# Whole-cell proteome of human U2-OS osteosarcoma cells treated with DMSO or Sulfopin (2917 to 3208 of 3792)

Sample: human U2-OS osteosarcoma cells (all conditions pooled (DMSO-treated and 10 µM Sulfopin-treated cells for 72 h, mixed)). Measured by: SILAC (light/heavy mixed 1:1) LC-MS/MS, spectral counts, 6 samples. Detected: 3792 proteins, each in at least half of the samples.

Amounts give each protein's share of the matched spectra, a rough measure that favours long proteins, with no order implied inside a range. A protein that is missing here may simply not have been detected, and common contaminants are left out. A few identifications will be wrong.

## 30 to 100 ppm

| Gene | Name |
| --- | --- |
| ABRAXAS2 | BRISC complex subunit Abraxas 2 |
| ADPGK | ADP-dependent glucokinase |
| AIFM2 | Ferroptosis suppressor protein 1 |
| AKT2 | RAC-beta serine/threonine-protein kinase |
| AMIGO2 | Amphoterin-induced protein 2 |
| ANKFY1 | Rabankyrin-5 |
| ANKLE2 | Ankyrin repeat and LEM domain-containing protein 2 |
| APIP | Methylthioribulose-1-phosphate dehydratase |
| ARHGEF40 | Rho guanine nucleotide exchange factor 40 |
| ASAH1 | Acid ceramidase |
| BCL2L13 | Bcl-2-like protein 13 |
| BRI3BP | BRI3-binding protein |
| BUD23 | 18S rRNA (guanine-N(7))-methyltransferase |
| CCNT1 | Cyclin-T1 |
| CERS2 | Ceramide synthase 2 |
| CNN1 | Calponin-1 |
| COASY | Bifunctional coenzyme A synthase |
| COG4 | Conserved oligomeric Golgi complex subunit 4 |
| COL6A6 | Collagen alpha-6(VI) chain |
| COQ6 | Ubiquinone biosynthesis monooxygenase COQ6, mitochondrial |
| CROCC | Rootletin |
| CTDSPL2 | CTD small phosphatase-like protein 2 |
| CTTNBP2NL | CTTNBP2 N-terminal-like protein |
| CYB5R1 | NADH-cytochrome b5 reductase 1 |
| CZIB | CXXC motif containing zinc binding protein |
| DBR1 | Lariat debranching enzyme |
| DCBLD2 | Discoidin, CUB and LCCL domain-containing protein 2 |
| DDB2 | DNA damage-binding protein 2 |
| DHRS4L1/DHRS4 | Putative dehydrogenase/reductase SDR family member 4-like 1 |
| DHX33 | ATP-dependent RNA helicase DHX33 |
| DYNLT1 | Dynein light chain Tctex-type 1 |
| DYNLT3 | Dynein light chain Tctex-type 3 |
| EDC3 | Enhancer of mRNA-decapping protein 3 |
| ELOA | Elongin-A |
| EPM2AIP1 | EPM2A-interacting protein 1 |
| ERI1 | 3'-5' exoribonuclease 1 |
| EXOC1 | Exocyst complex component 1 |
| FOSL2 | Fos-related antigen 2 |
| FSD1 | Fibronectin type III and SPRY domain-containing protein 1 |
| GAPVD1 | GTPase-activating protein and VPS9 domain-containing protein 1 |
| GATD1 | Glutamine amidotransferase-like class 1 domain-containing protein 1 |
| GINS1 | DNA replication complex GINS protein PSF1 |
| GLTP | Glycolipid transfer protein |
| GMPR2 | GMP reductase 2 |
| GOLGA2 | Golgin subfamily A member 2 |
| GTPBP1 | GTP-binding protein 1 |
| GUK1 | Guanylate kinase |
| HIP1 | Huntingtin-interacting protein 1 |
| HPF1 | Putative histone PARylation factor 1-like |
| HSPA12A | Heat shock 70 kDa protein 12A |
| IKBKG | NF-kappa-B essential modulator |
| INTS4 | Integrator complex subunit 4 |
| ITSN1 | Intersectin-1 |
| JUND | Transcription factor JunD |
| LAMTOR2 | Ragulator complex protein LAMTOR2 |
| LARP7 | La-related protein 7 |
| LIMD1 | LIM domain-containing protein 1 |
| MED1 | Mediator of RNA polymerase II transcription subunit 1 |
| MPG | DNA-3-methyladenine glycosylase |
| MRI1 | Methylthioribose-1-phosphate isomerase |
| MRPL18 | Large ribosomal subunit protein uL18m |
| MRPS16 | Small ribosomal subunit protein bS16m |
| MRPS24 | Small ribosomal subunit protein uS3m |
| MRPS6 | Small ribosomal subunit protein bS6m |
| MTCH1 | Mitochondrial carrier homolog 1 |
| MYO1D | Unconventional myosin-Id |
| NEMF | Ribosome quality control complex subunit NEMF |
| NFAT5 | Nuclear factor of activated T-cells 5 |
| NOP53 | Ribosome biogenesis protein NOP53 |
| NRF1 | Nuclear respiratory factor 1 |
| NSA2 | Ribosome biogenesis protein NSA2 homolog |
| NUDT16/NUDT16L1 | U8 snoRNA-decapping enzyme |
| OAS3 | 2'-5'-oligoadenylate synthase 3 |
| OPTN | Optineurin |
| ORC6 | Origin recognition complex subunit 6 |
| PAK1 | Serine/threonine-protein kinase PAK 1 |
| PAPOLA/PAPOLB | Poly(A) polymerase alpha |
| PHF3 | PHD finger protein 3 |
| POLA2 | DNA polymerase alpha subunit B |
| PPP1R10 | Serine/threonine-protein phosphatase 1 regulatory subunit 10 |
| PPP6R1 | Serine/threonine-protein phosphatase 6 regulatory subunit 1 |
| PRCP | Lysosomal Pro-X carboxypeptidase |
| PSME3IP1 | PSME3-interacting protein |
| PTER | N-acetyltaurine hydrolase |
| PTPMT1 | Phosphatidylglycerophosphatase and protein-tyrosine phosphatase 1 |
| RAB11FIP5 | Rab11 family-interacting protein 5 |
| RABGGTB | Geranylgeranyl transferase type-2 subunit beta |
| RAI14 | Ankycorbin |
| RBMS2 | RNA-binding motif, single-stranded-interacting protein 2 |
| RFTN1 | Raftlin |
| RHOT1 | Mitochondrial Rho GTPase 1 |
| RIMOC1 | RAB7A-interacting MON1-CCZ1 complex subunit 1 |
| RNF2 | E3 ubiquitin-protein ligase RING2 |
| RTN1 | Reticulon-1 |
| SAP18 | Histone deacetylase complex subunit SAP18 |
| SBNO1/SBNO2 | Protein strawberry notch homolog 1 |
| SCARB1 | Scavenger receptor class B member 1 |
| SCD | Stearoyl-CoA desaturase |
| SLC25A18/SLC25A22 | Mitochondrial glutamate carrier 2 |
| SORBS3 | Vinexin |
| SPART | Spartin |
| SPINDOC | Spindlin interactor and repressor of chromatin-binding protein |
| STRIP1/STRIP2 | Striatin-interacting protein 1 |
| STX4 | Syntaxin-4 |
| SUN1 | SUN domain-containing protein 1 |
| TBC1D10B | TBC1 domain family member 10B |
| THADA | tRNA (32-2'-O)-methyltransferase regulator THADA |
| TMEM263 | Transmembrane protein 263 |
| TMEM65 | Transmembrane protein 65 |
| TSC22D2 | TSC22 domain family protein 2 |
| TTC4 | Tetratricopeptide repeat protein 4 |
| TUSC3 | Dolichyl-diphosphooligosaccharide--protein glycosyltransferase subunit TUSC3 |
| TUT1 | Speckle targeted PIP5K1A-regulated poly(A) polymerase |
| UBE2G1 | Ubiquitin-conjugating enzyme E2 G1 |
| UBXN1 | UBX domain-containing protein 1 |
| VMP1 | Vacuole membrane protein 1 |
| VPS51 | Vacuolar protein sorting-associated protein 51 homolog |
| WIPI2 | WD repeat domain phosphoinositide-interacting protein 2 |
| WRAP53 | Telomerase Cajal body protein 1 |
| XRN1 | 5'-3' exoribonuclease 1 |
| YAP1 | Transcriptional coactivator YAP1 |
| YY1 | Transcriptional repressor protein YY1 |
| ZNF598 | E3 ubiquitin-protein ligase ZNF598 |

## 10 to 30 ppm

| Gene | Protein name |
| --- | --- |
| ADAM9 | Disintegrin and metalloproteinase domain-containing protein 9 |
| AFG2B | ATPase family gene 2 protein homolog B |
| ALG2 | Alpha-1,3/1,6-mannosyltransferase ALG2 |
| ANKHD1 | Ankyrin repeat and KH domain-containing protein 1 |
| ARAP1 | Arf-GAP with Rho-GAP domain, ANK repeat and PH domain-containing protein 1 |
| ARFGAP3 | ADP-ribosylation factor GTPase-activating protein 3 |
| ARHGAP17 | Rho GTPase-activating protein 17 |
| ARHGAP29 | Rho GTPase-activating protein 29 |
| ARPC5 | Actin-related protein 2/3 complex subunit 5 |
| ATG5 | Autophagy protein 5 |
| ATP5MK | ATP synthase F(0) complex subunit k, mitochondrial |
| BIRC6 | Dual E2 ubiquitin-conjugating enzyme/E3 ubiquitin-protein ligase BIRC6 |
| BPNT2 | Golgi-resident adenosine 3',5'-bisphosphate 3'-phosphatase |
| BPTF | Nucleosome-remodeling factor subunit BPTF |
| BRCC3 | Lys-63-specific deubiquitinase BRCC36 |
| CCNB2 | G2/mitotic-specific cyclin-B2 |
| CCNH | Cyclin-H |
| CDC42EP1 | Cdc42 effector protein 1 |
| CDCA5 | Sororin |
| CDK5 | Cyclin-dependent kinase 5 |
| CHMP3 | Charged multivesicular body protein 3 |
| CLPB | Mitochondrial disaggregase |
| CMBL | Carboxymethylenebutenolidase homolog |
| CNOT3 | CCR4-NOT transcription complex subunit 3 |
| COG5 | Conserved oligomeric Golgi complex subunit 5 |
| COX7A2 | Cytochrome c oxidase subunit 7A2, mitochondrial |
| CPT2 | Carnitine O-palmitoyltransferase 2, mitochondrial |
| CRTAP | Cartilage-associated protein |
| CTU1 | Cytoplasmic tRNA 2-thiolation protein 1 |
| CUX1 | Homeobox protein cut-like 1 |
| DBT | Lipoamide acyltransferase component of branched-chain alpha-keto acid dehydrogenase complex, mitochondrial |
| DCXR | L-xylulose reductase |
| DDX49 | Probable ATP-dependent RNA helicase DDX49 |
| DDX55 | ATP-dependent RNA helicase DDX55 |
| DNAJB6/DNAJB3 | DnaJ homolog subfamily B member 6 |
| DPH2 | 2-(3-amino-3-carboxypropyl)histidine synthase subunit 2 |
| DPP7 | Dipeptidyl peptidase 2 |
| DUS2 | tRNA-dihydrouridine(20) synthase [NAD(P)+]-like |
| EHMT2 | Histone-lysine N-methyltransferase EHMT2 |
| EIF1AY/EIF1AX | Eukaryotic translation initiation factor 1A, Y-chromosomal |
| ELOVL5 | Very long chain fatty acid elongase 5 |
| ELP4 | Elongator complex protein 4 |
| EMC4 | ER membrane protein complex subunit 4 |
| ETHE1 | Persulfide dioxygenase ETHE1, mitochondrial |
| FBLL1 | RNA 2'-O-methyltransferase FBLL1 |
| FHL3 | Four and a half LIM domains protein 3 |
| FNBP1L | Formin-binding protein 1-like |
| FYCO1 | FYVE and coiled-coil domain-containing protein 1 |
| GATD3 | Glutamine amidotransferase-like class 1 domain-containing protein 3, mitochondrial |
| GMEB1 | Glucocorticoid modulatory element-binding protein 1 |
| GOPC | Golgi-associated PDZ and coiled-coil motif-containing protein |
| GPATCH4 | G patch domain-containing protein 4 |
| GPD1L | Glycerol-3-phosphate dehydrogenase 1-like protein |
| GTF2E2 | Transcription initiation factor IIE subunit beta |
| HECTD1 | E3 ubiquitin-protein ligase HECTD1 |
| HGH1 | Protein HGH1 homolog |
| HMGA1 | High mobility group protein HMG-I/HMG-Y |
| HSP90AB4P | Putative heat shock protein HSP 90-beta 4 |
| IFT74 | Intraflagellar transport protein 74 homolog |
| INTS9 | Integrator complex subunit 9 |
| ITPRIP | Inositol 1,4,5-trisphosphate receptor-interacting protein |
| IVD | Isovaleryl-CoA dehydrogenase, mitochondrial |
| KCNIP3 | Calsenilin |
| KCTD2/KCTD5 | BTB/POZ domain-containing protein KCTD2 |
| KYAT3 | Kynurenine--oxoglutarate transaminase 3 |
| LAMTOR5 | Ragulator complex protein LAMTOR5 |
| LCLAT1 | Lysocardiolipin acyltransferase 1 |
| MAGT1 | Dolichyl-diphosphooligosaccharide--protein glycosyltransferase subunit MAGT1 |
| MAN2A1 | Alpha-mannosidase 2 |
| MAPK3 | Mitogen-activated protein kinase 3 |
| MEPCE | 7SK snRNA methylphosphate capping enzyme |
| MINPP1 | Multiple inositol polyphosphate phosphatase 1 |
| MLST8 | Target of rapamycin complex subunit LST8 |
| MRPL16 | Large ribosomal subunit protein uL16m |
| MRPL27 | Large ribosomal subunit protein bL27m |
| MRPL48 | Large ribosomal subunit protein mL48 |
| MRPL53 | Large ribosomal subunit protein mL53 |
| MRPS26 | Small ribosomal subunit protein mS26 |
| MRRF | Ribosome-recycling factor, mitochondrial |
| MTMR12 | Myotubularin-related protein 12 |
| MYO9B | Unconventional myosin-IXb |
| NAA20 | N-alpha-acetyltransferase 20 |
| NCAPD3 | Condensin-2 complex subunit D3 |
| NCBP2 | Nuclear cap-binding protein subunit 2 |
| NCS1 | Neuronal calcium sensor 1 |
| NDC1 | Nucleoporin NDC1 |
| NDEL1/NDE1 | Nuclear distribution protein nudE-like 1 |
| NDUFS7 | NADH dehydrogenase [ubiquinone] iron-sulfur protein 7, mitochondrial |
| NFXL1 | NF-X1-type zinc finger protein NFXL1 |
| NFYC | Nuclear transcription factor Y subunit gamma |
| NHP2 | H/ACA ribonucleoprotein complex subunit 2 |
| NKAPL/NKAP | NKAP-like protein |
| NME3 | Nucleoside diphosphate kinase 3 |
| NOTCH2NLB/NOTCH2NLC/NOTCH2/… | Notch homolog 2 N-terminal-like protein B |
| NUDT9 | ADP-ribose pyrophosphatase, mitochondrial |
| PAF1 | RNA polymerase II-associated factor 1 homolog |
| PARP14 | Protein mono-ADP-ribosyltransferase PARP14 |
| PCK2 | Phosphoenolpyruvate carboxykinase [GTP], mitochondrial |
| PCM1 | Pericentriolar material 1 protein |
| PDCD2L | Programmed cell death protein 2-like |
| PHC2 | Polyhomeotic-like protein 2 |
| PHKB | Phosphorylase b kinase regulatory subunit beta |
| PHLDB1 | Pleckstrin homology-like domain family B member 1 |
| PIGK | GPI-anchor transamidase |
| PLOD3 | Multifunctional procollagen lysine hydroxylase and glycosyltransferase LH3 |
| POLD3 | DNA polymerase delta subunit 3 |
| POLR1B | DNA-directed RNA polymerase I subunit RPA2 |
| PRKY/MAPKAPK2/PRKX/… | Putative serine/threonine-protein kinase PRKY |
| PRPF39 | Pre-mRNA-processing factor 39 |
| PRRC2A | Protein PRRC2A |
| PTK7 | Inactive tyrosine-protein kinase 7 |
| PVR | Poliovirus receptor |
| RAB11FIP1 | Rab11 family-interacting protein 1 |
| RAB5B | Ras-related protein Rab-5B |
| RAC2 | Ras-related C3 botulinum toxin substrate 2 |
| RAP2A/RAP2C | Ras-related protein Rap-2a |
| RBMS1 | RNA-binding motif, single-stranded-interacting protein 1 |
| RIPOR1 | Rho family-interacting cell polarization regulator 1 |
| RMDN3 | Regulator of microtubule dynamics protein 3 |
| RPRD2 | Regulation of nuclear pre-mRNA domain-containing protein 2 |
| RPTOR | Regulatory-associated protein of mTOR |
| RUSF1 | RUS family member 1 |
| SAMD4B | Protein Smaug homolog 2 |
| SCAF1 | Splicing factor, arginine/serine-rich 19 |
| SEC14L1 | SEC14-like protein 1 |
| SENP3 | Sentrin-specific protease 3 |
| SIPA1 | Signal-induced proliferation-associated protein 1 |
| SIPA1L1 | Signal-induced proliferation-associated 1-like protein 1 |
| SIRPA/SIRPB1 | Tyrosine-protein phosphatase non-receptor type substrate 1 |
| SLC29A1 | Equilibrative nucleoside transporter 1 |
| SLC39A10 | Zinc transporter ZIP10 |
| SMARCA2 | SWI/SNF-related matrix-associated actin-dependent regulator of chromatin subfamily A member 2 |
| SNAP29 | Synaptosomal-associated protein 29 |
| SNX27 | Sorting nexin-27 |
| SOWAHC | Ankyrin repeat domain-containing protein SOWAHC |
| SPATS2 | Spermatogenesis-associated serine-rich protein 2 |
| SPTLC2 | Serine palmitoyltransferase 2 |
| STAM2 | Signal transducing adapter molecule 2 |
| STARD9 | StAR-related lipid transfer protein 9 |
| STEAP3 | Metalloreductase STEAP3 |
| STUB1 | E3 ubiquitin-protein ligase CHIP |
| SURF6 | Surfeit locus protein 6 |
| SYNRG | Synergin gamma |
| TAF7 | Transcription initiation factor TFIID subunit 7 |
| TAOK1 | Serine/threonine-protein kinase TAO1 |
| TAX1BP3 | Tax1-binding protein 3 |
| TBC1D22A | TBC1 domain family member 22A |
| TBC1D24 | TBC1 domain family member 24 |
| TGFB1 | Transforming growth factor beta-1 proprotein |
| TIMP3 | Metalloproteinase inhibitor 3 |
| TMBIM6 | Bax inhibitor 1 |
| TOR1AIP2 | Torsin-1A-interacting protein 2 |
| TOX3/TOX4/TOX/… | TOX high mobility group box family member 3 |
| TSEN15 | tRNA-splicing endonuclease subunit Sen15 |
| TSR2 | Pre-rRNA-processing protein TSR2 homolog |
| TST | Thiosulfate sulfurtransferase |
| TTYH3 | Protein tweety homolog 3 |
| TXN2 | Thioredoxin, mitochondrial |
| URB2 | Unhealthy ribosome biogenesis protein 2 homolog |
| USP22 | Ubiquitin carboxyl-terminal hydrolase 22 |
| USP24 | Ubiquitin carboxyl-terminal hydrolase 24 |
| USP48 | Ubiquitin carboxyl-terminal hydrolase 48 |
| WAC | WW domain-containing adapter protein with coiled-coil |
| WFS1 | Wolframin |
| XPC | DNA repair protein complementing XP-C cells |
| ZC3H13 | Zinc finger CCCH domain-containing protein 13 |
| ZC3H7B | Zinc finger CCCH domain-containing protein 7B |
| ZHX1 | Zinc fingers and homeoboxes protein 1 |
| ZNF281 | Zinc finger protein 281 |